Ctse (Cathepsin E), Mus musculus

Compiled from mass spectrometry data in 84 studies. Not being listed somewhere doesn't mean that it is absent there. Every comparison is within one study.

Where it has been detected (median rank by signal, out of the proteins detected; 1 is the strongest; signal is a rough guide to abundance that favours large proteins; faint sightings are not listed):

urine — rank 40 of 500 (8 studies, middle half 36 to 110)
stomach — rank 160 of 7700 (3 studies, 110 to 300)
gastric epithelial cells — rank 230 of 4400 (1 study)
pelvis — rank 300 of 6100 (1 study)
forearm bone — rank 330 of 6400 (1 study)
ascites — rank 170 of 1500 (2 studies, 120 to 220)
femur — rank 400 of 3700 (2 studies, 240 to 570)
calvaria — rank 590 of 4600 (1 study)
blood plasma — rank 260 of 800 (10 studies, middle half 220 to 300)
B cells — rank 600 of 3400 (1 study)
bone marrow — rank 530 of 2600 (5 studies, 340 to 1100)
blood serum — rank 320 of 840 (3 studies, 210 to 350)
lung neutrophils — rank 750 of 3800 (1 study)
spleen — rank 1300 of 7500 (9 studies, middle half 540 to 1600)
blood basophils — rank 980 of 3700 (1 study)
distal colon — rank 1400 of 6000 (1 study)
intestinal epithelial cells — rank 1500 of 7300 (1 study)
lineage-negative bone marrow cells — rank 1400 of 4000 (1 study)
colon epithelial cells — rank 1700 of 4700 (3 studies, 1500 to 4500)
cerebrospinal fluid — rank 1100 of 1900 (3 studies, 1100 to 1200)
reticulocytes — rank 1100 of 2000 (1 study)
bone marrow neutrophils — rank 1500 of 3400 (3 studies, 400 to 2100)
intestinal crypts — rank 1700 of 4100 (1 study)
pre-B cells — rank 1900 of 3100 (1 study)
CD4+ T cells — rank 2900 of 6100 (3 studies, 1800 to 4800)
pancreatic cancer cells — rank 3200 of 7100 (1 study)
colon — rank 3600 of 8200 (4 studies, 2300 to 5700)
intestine — rank 3500 of 7800 (2 studies, 3100 to 3800)
visceral adipose tissue — rank 3300 of 6400 (2 studies, 2200 to 4300)
subcutaneous adipose tissue — rank 3400 of 6200 (2 studies, 2200 to 4600)
neuroblastoma tumor — rank 4000 of 8200 (2 studies, 3600 to 4400)
colon epithelium (Mus musculus with Citrobacter rodentium) — rank 3600 of 6300 (1 study)
lung — rank 3700 of 6600 (2 studies, 2200 to 5200)
colon (Mus musculus with Citrobacter rodentium) — rank 3200 of 4700 (1 study)
kidney — rank 4100 of 7000 (2 studies, 2800 to 5400)
large intestine — rank 4300 of 7300 (1 study)
blood myeloid cells — rank 4000 of 6000 (1 study)
brown adipose tissue — rank 4900 of 7900 (1 study)

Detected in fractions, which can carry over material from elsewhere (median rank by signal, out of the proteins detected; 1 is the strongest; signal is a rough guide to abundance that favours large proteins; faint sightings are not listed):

8661 pancreatic cancer cells, culture medium — rank 150 of 2600 (1 study)
pancreatic cancer cells, culture medium — rank 200 of 2800 (1 study)
blood serum, HDL — rank 180 of 610 (1 study)
bone marrow neutrophils, neutrophil extracellular traps — rank 970 of 4600 (1 study)
bone marrow neutrophils, neutrophil extracellular traps (Mus musculus with SFTS virus) — rank 1200 of 4200 (1 study)

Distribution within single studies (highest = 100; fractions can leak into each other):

stomach 100, bone marrow 45, spleen 40, large intestine 10, down to subcutaneous white adipose tissue 4

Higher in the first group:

splenic follicular B cells from mice, sorted and activated in culture with anti-IgM and IL-4 for 24 h | Myc knockout vs control | 3× (n=3)
blood plasma of C57BL/6J wild-type mice | Candida albicans infection vs naive, in wild-type mice | 1.8× (n=6)
blood plasma of 8-week-old C57BL/6J wild-type mice | yeast infection (72 h) vs naive, in wild-type mice | 1.8× (n=6)
blood plasma of haptoglobin-knockout mice | 12 days after Trypanosoma brucei brucei infection vs before infection, in haptoglobin-knockout mice | 1.5× (n=3)
Lin-negative leukemia stem cells sorted from spleens of leukemic mice | Slc6a6 (TauT) knockout vs wild type | 2× (n=5)
cultured primary mouse mast cells | IL-4 vs untreated | 2.5× (n=4)
cultured primary mouse mast cells | IgE and IL-4 vs untreated | 3.4× (n=4)
cultured primary mouse mast cells | IgE and IL-33 vs untreated | 1.6× (n=4)
cultured primary mouse mast cells | IL-4 and IL-33 vs untreated | 3.6× (n=4)
cultured primary mouse mast cells | IgE, IL-4 and IL-33 vs untreated | 3.3× (n=4)
prostate tissue of mice | hormone pellet (8 weeks) vs untreated | 39× (n=7)
sorted blood reticulocytes of mice | Maea conditional knockout (Vav1-Cre) vs wild type | 1.4× (n=2)

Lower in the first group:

blood plasma of haptoglobin-knockout mice | 5 days after Trypanosoma brucei brucei infection vs before infection, in haptoglobin-knockout mice | 8.3× (n=4)
tibial bone marrow of adult male C57BL/6JCrl mice | adenine-induced chronic kidney disease vs control diet, both vehicle-treated | 1.6× (n=5)
cerebrospinal fluid of 3-month-old C57BL/6J mice | pexidartinib (PLX3397) microglia depletion vs untreated control | 2× (n=9)
isolated colonic epithelial cells of mice | Citrobacter rodentium infection (14 days) vs uninfected, in epithelial Dhps-deleted mice | 2.5× (n=3)
EpCAM+ colonic epithelial cells sorted from distal colon of C57BL/6 mice | wild-type C. rodentium-attached cells (6 dpi) vs uninfected | 1.8× (n=3)
EpCAM+ colonic epithelial cells sorted from distal colon of C57BL/6 mice | CRM12 C. rodentium-attached cells (6 dpi) vs uninfected | 1.4× (n=3)
intestinal epithelial cells isolated from the colon of mice | wild-type Citrobacter rodentium infection vs uninfected | 2× (n=2)
conditioned medium of cultured pancreatic cancer cells derived from KPCP mouse tumors | BB94 vs DMSO | 1.9× (n=3)
back skin of adult mice | imiquimod with vehicle gel vs vehicle gel only | 1.6× (n=6)
back skin of adult mice | zileuton vs vehicle gel, both with imiquimod | 1.7× (n=6)
back skin of adult mice | anti-IL-17RA antibody vs vehicle gel, both with imiquimod | 1.5× (n=6)
spleen of C57BL/6J mice | 4 weeks vs 1 week of age | 2.6× (n=10)
spleen of C57BL/6J mice | 8 weeks vs 4 weeks of age | 4× (n=10)
urine of mice | IL-33 (day 19) vs PBS | 1.6× (n=3)

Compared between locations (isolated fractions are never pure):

Mus musculus | distal vs proximal colon epithelium | quantified only in distal colon (n=4)